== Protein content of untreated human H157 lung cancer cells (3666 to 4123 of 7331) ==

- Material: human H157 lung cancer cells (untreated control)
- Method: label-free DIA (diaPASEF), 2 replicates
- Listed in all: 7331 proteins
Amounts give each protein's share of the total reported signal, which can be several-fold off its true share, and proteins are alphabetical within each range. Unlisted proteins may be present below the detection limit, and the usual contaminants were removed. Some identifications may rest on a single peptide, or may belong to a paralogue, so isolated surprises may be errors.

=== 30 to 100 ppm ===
gene_name	protein_id
ABLIM1	O14639
ABRAXAS2	Q15018
ABT1	Q9ULW3
ACY1	Q03154
ACYP2	P14621
ADGRE5	P48960
ADGRG6	Q86SQ4
ADNP	Q9H2P0
ADO	Q96SZ5
AHCYL2	Q96HN2
AIDA	Q96BJ3
AKT2	P31751
ALDH1L2	Q3SY69
ALDH5A1	P51649
ALG13	Q9NP73
ALG9	Q9H6U8
AMZ2	Q86W34
ANAPC1	Q9H1A4
ANKRD17	O75179
APOBEC3C	Q9NRW3
APOL2	Q9BQE5
APTX	Q7Z2E3
ARHGEF7	Q14155
ARL4C	P56559
ARMC8	Q8IUR7
ARRB2	P32121
ASCC2	Q9H1I8
ASPSCR1	Q9BZE9
ASS1	P00966
ATE1	O95260
ATG5	Q9H1Y0
ATP5MJ	P56378
ATP7A	Q04656
ATXN2	Q99700
AUH	Q13825
AURKAIP1	Q9NWT8
AVL9	Q8NBF6
BAG5	Q9UL15
BCKDHA	P12694
BCL10	O95999
BCL3	P20749
BET1L	Q9NYM9
BIN1	O00499
BIN3	Q9NQY0
BRD3	Q15059
BRD4	O60885
BTAF1	O14981
C15orf40	Q8WUR7
C19orf53	Q9UNZ5
C1D	Q13901
CARD19	Q96LW7
CARMIL1	Q5VZK9
CASP7	P55210
CAVIN3	Q969G5
CBS	P35520
CCDC137	Q6PK04
CCDC97	Q96F63
CD276	Q5ZPR3
CDC42EP4	Q9H3Q1
CDKN2AIP	Q9NXV6
CEP170	Q5SW79
CGGBP1	Q9UFW8
CHCHD1	Q96BP2
CISD1	Q9NZ45
CLCN3	P51790
CLU	P10909
CMIP	Q8IY22
CNOT7	Q9UIV1
CNOT9	Q92600
COG4	Q9H9E3
COG5	Q9UP83
COL2A1	P02458
COMMD6	Q7Z4G1
COQ7	Q99807
COQ8A	Q8NI60
CTU1	Q7Z7A3
CTU2	Q2VPK5
CWC27	Q6UX04
CYP2S1	Q96SQ9
CYP4V2	Q6ZWL3
DBR1	Q9UK59
DCAF13	Q9NV06
DDX28	Q9NUL7
DHFR	P00374
DHX57	Q6P158
DMAP1	Q9NPF5
DNAH12	Q6ZR08
DNAJC16	Q9Y2G8
DOCK7	Q96N67
DUSP12	Q9UNI6
EED	O75530
EGLN1	Q9GZT9
EHHADH	Q08426
EIPR1	Q53HC9
ENDOD1	O94919
EOGT	Q5NDL2
EPHX2	P34913
EPS15	P42566
ERCC4	Q92889
EVA1A	Q9H8M9
EVPL	Q92817
FAM169A	Q9Y6X4
FAM20B	O75063
FAM210A	Q96ND0
FAR1	Q8WVX9
FASTKD5	Q7L8L6
FEZ2	Q9UHY8
FIBP	O43427
FLAD1	Q8NFF5
FLYWCH1	Q4VC44
FMC1	Q96HJ9
FNBP4	Q8N3X1
FNTB	P49356
FOCAD	Q5VW36
FUNDC2	Q9BWH2
GAK	O14976
GALC	P54803
GALNS	P34059
GALNT14	Q96FL9
GATC	O43716
GATD1	Q8NB37
GDAP2	Q9NXN4
GDE1	Q9NZC3
GFM2	Q969S9
GGACT	Q9BVM4
GINS1	Q14691
GLA	P06280
GLMN	Q92990
GMDS	O60547
GNL2	Q13823
GRN	P28799
HAT1	O14929
HEATR6	Q6AI08
HIF1AN	Q9NWT6
HLTF	Q14527
HPS3	Q969F9
HSBP1	O75506
HSP90AA4P	Q58FG1
IFIT5	Q13325
IFT88	Q13099
IKBKB	O14920
IKBKG	Q9Y6K9
INPP4B	O15327
INPPL1	O15357
INTS11	Q5TA45
INTS7	Q9NVH2
INTS9	Q9NV88
ISCA1	Q9BUE6
ISCA2	Q86U28
ISCU	Q9H1K1
ISOC2	Q96AB3
ISY1	Q9ULR0
ITPRID2	P28290
JAG1	P78504
KAT8	Q9H7Z6
KCT2	Q8NC54
KDM1A	O60341
KIF13B	Q9NQT8
KYAT3	Q6YP21
LDAF1	Q96B96
LEMD3	Q9Y2U8
LEO1	Q8WVC0
LIG1	P18858
LLGL2	Q6P1M3
LNPK	Q9C0E8
LPCAT4	Q643R3
LRRC8A	Q8IWT6
LYPLA2	O95372
MALSU1	Q96EH3
MAP4K4	O95819
MAPK9	P45984
MBLAC2	Q68D91
MBP	P02686
MCEE	Q96PE7
MCMBP	Q9BTE3
MED10	Q9BTT4
MED18	Q9BUE0
MEPCE	Q7L2J0
METTL3	Q86U44
METTL5	Q9NRN9
MFAP1	P55081
MICU1	Q9BPX6
MINPP1	Q9UNW1
MKRN2	Q9H000
MLF2	Q15773
MLH1	P40692
MMTAG2	Q9BU76
MRI1	Q9BV20
MRPL57	Q9BQC6
MSH3	P20585
MT-CO3	P00414
MT-ND1	P03886
MTA1	Q13330
MYD88	Q99836
MYO5C	Q9NQX4
NBAS	A2RRP1
NCOA7	Q8NI08
NEMP1	O14524
NEPRO	Q6NW34
NEU1	Q99519
NFIB	O00712
NFKB2	Q00653
NGLY1	Q96IV0
NOA1	Q8NC60
NOL8	Q76FK4
NOPCHAP1	Q8N5I9
NR0B1	P51843
NRBF2	Q96F24
NRF1	Q16656
NSMAF	Q92636
NSUN4	Q96CB9
NT5C3B	Q969T7
NUBPL	Q8TB37
NUP35	Q8NFH5
NUP58	Q9BVL2
ODR4	Q5SWX8
ORC3	Q9UBD5
ORC5	O43913
OVCA2	Q8WZ82
PARD3	Q8TEW0
PARG	Q86W56
PCBP3	P57721
PDCL	Q13371
PDE4D	Q08499
PDLIM2	Q96JY6
PDZD11	Q5EBL8
PERP	Q96FX8
PHKB	Q93100
PHRF1	Q9P1Y6
PI4KA	P42356
PIK3C2A	O00443
PIK3C3	Q8NEB9
PIK3R1	P27986
PIK3R4	Q99570
PIP4K2A	P48426
PLBD2	Q8NHP8
PLCG1	P19174
PLRG1	O43660
PMS2	P54278
POGLUT1	Q8NBL1
POLR1B	Q9H9Y6
POLR1F	Q3B726
POLR2G	P62487
PPM1F	P49593
PPP1R14B	Q96C90
PRKAA2	P54646
PRKACA	P17612
PRP4K	Q13523
PRXL2B	Q8TBF2
PSEN1	P49768
PSME3IP1	Q9GZU8
PSMG2	Q969U7
PTPN2	P17706
RAB27A	P51159
RAB33B	Q9H082
RABEP1	Q15276
RAP1A	P62834
REEP6	Q96HR9
RELCH	Q9P260
RFK	Q969G6
RGS10	O43665
RHOF	Q9HBH0
RIOX2	Q8IUF8
RIPK1	Q13546
RND3	P61587
RNF20	Q5VTR2
RNF214	Q8ND24
RPP25	Q9BUL9
RPS19BP1	Q86WX3
RPS6KA1	Q15418
RPTOR	Q8N122
RTL8C	A6ZKI3
RUSF1	Q96GQ5
RWDD4	Q6NW29
SAC3D1	A6NKF1
SARM1	Q6SZW1
SBNO1	A3KN83
SDAD1	Q9NVU7
SDC1	P18827
SDF4	Q9BRK5
SEC24A	O95486
SEC24B	O95487
SELENBP1	Q13228
SERINC3	Q13530
SFXN4	Q6P4A7
SH3BP4	Q9P0V3
SHOC2	Q9UQ13
SIRT2	Q8IXJ6
SIRT3	Q9NTG7
SLC20A1	Q8WUM9
SLC38A10	Q9HBR0
SLC39A14	Q15043
SLC44A1	Q8WWI5
SLC46A1	Q96NT5
SLC46A3	Q7Z3Q1
SLC4A7	Q9Y6M7
SLX9	Q9NSI2
SMARCA4	P51532
SMARCC1	Q92922
SNX4	O95219
SPECC1L	Q69YQ0
SPOUT1	Q5T280
SRFBP1	Q8NEF9
SRP19	P09132
SSNA1	O43805
STBD1	O95210
STK11IP	Q8N1F8
STK3	Q13188
STK39	Q9UEW8
STK4	Q13043
STRN4	Q9NRL3
STX3	Q13277
SUGP1	Q8IWZ8
SUN2	Q9UH99
SURF6	O75683
SYNRG	Q9UMZ2
TAOK3	Q9H2K8
TBC1D24	Q9ULP9
TBCC	Q15814
TERF2	Q15554
TESC	Q96BS2
TGFBR1	P36897
THOC7	Q6I9Y2
TIMM17B	O60830
TMED1	Q13445
TMED3	Q9Y3Q3
TMEM164	Q5U3C3
TMEM165	Q9HC07
TMEM185B	Q9H7F4
TMEM87A	Q8NBN3
TMUB2	Q71RG4
TOR3A	Q9H497
TOR4A	Q9NXH8
TOX4	O94842
TRAF2	Q12933
TRAPPC4	Q9Y296
TRIM21	P19474
TRIM4	Q9C037
TRIM56	Q9BRZ2
TRIM65	Q6PJ69
TSEN15	Q8WW01
TUBGCP2	Q9BSJ2
TXNDC15	Q96J42
UBAC2	Q8NBM4
UBASH3B	Q8TF42
UBE4A	Q14139
UBQLN4	Q9NRR5
UFSP2	Q9NUQ7
UGT1A7	Q9HAW7
UHRF2	Q96PU4
UQCC1	Q9NVA1
URB2	Q14146
USP36	Q9P275
VANGL1	Q8TAA9
VLDLR	P98155
VPS18	Q9P253
VPS26B	Q4G0F5
VPS26C	O14972
VPS37A	Q8NEZ2
VPS37C	A5D8V6
VPS53	Q5VIR6
VRK2	Q86Y07
VWA8	A3KMH1
WDR33	Q9C0J8
WDR6	Q9NNW5
WDR70	Q9NW82
WDR89	Q96FK6
WFS1	O76024
WRNIP1	Q96S55
XAB2	Q9HCS7
XRCC4	Q13426
XYLB	O75191
YIPF3	Q9GZM5
YTHDC2	Q9H6S0
YTHDF2	Q9Y5A9
ZC3H11A	O75152
ZDHHC14	Q8IZN3
ZDHHC20	Q5W0Z9
ZFYVE21	Q9BQ24
ZMIZ1	Q9ULJ6
ZNHIT2	Q9UHR6

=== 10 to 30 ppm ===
gene	protein_id
AARS2	Q5JTZ9
ABCD4	O14678
APIP	Q96GX9
ARHGEF28	Q8N1W1
ARIH2	O95376
ASF1A	Q9Y294
C9orf78	Q9NZ63
CASTOR2	A6NHX0
CD58	P19256
CDCP1	Q9H5V8
CHAMP1	Q96JM3
CLASP2	O75122
CLDN1	O95832
CNOT2	Q9NZN8
CPSF4	O95639
CRLF3	Q8IUI8
CUL5	Q93034
CUX1	Q13948
CWC22	Q9HCG8
DCHS2	Q6V1P9
DHX40	Q8IX18
DIAPH2	O60879
ELOVL1	Q9BW60
GABARAP	O95166
GATB	O75879
GCNT3	O95395
GSDMD	P57764
GTPBP6	O43824
HAUS8	Q9BT25
HDAC6	Q9UBN7
HDGFL3	Q9Y3E1
IFI16	Q16666
IFITM1	P13164
INPP1	P49441
LTV1	Q96GA3
LYSMD2	Q8IV50
MAN1B1	Q9UKM7
MDN1	Q9NU22
MEA1	Q16626
MLKL	Q8NB16
MPG	P29372
MTMR2	Q13614
MTMR6	Q9Y217
NANP	Q8TBE9
NUMBL	Q9Y6R0
PDPK1	O15530
PDZD8	Q8NEN9
PFKFB2	O60825
PHLDA1	Q8WV24
PIGG	Q5H8A4
PIGO	Q8TEQ8
PNKP	Q96T60
POP4	O95707
PPM1H	Q9ULR3
PTPMT1	Q8WUK0
RAD21	O60216
REEP4	Q9H6H4
REPS1	Q96D71
RING1	Q06587
RNF13	O43567
RNF181	Q9P0P0
SLC25A19	Q9HC21
SLC29A3	Q9BZD2
SMAP	O00193
SMG8	Q8ND04
THADA	Q6YHU6
TNIP1	Q15025
TPRG1L	Q5T0D9
TRIOBP	Q9H2D6
TRUB1	Q8WWH5
UBP1	Q9NZI7
UCKL1	Q9NWZ5
VPS39	Q96JC1
WDR41	Q9HAD4
YIF1A	O95070
YTHDF1	Q9BYJ9
ZDHHC13	Q8IUH4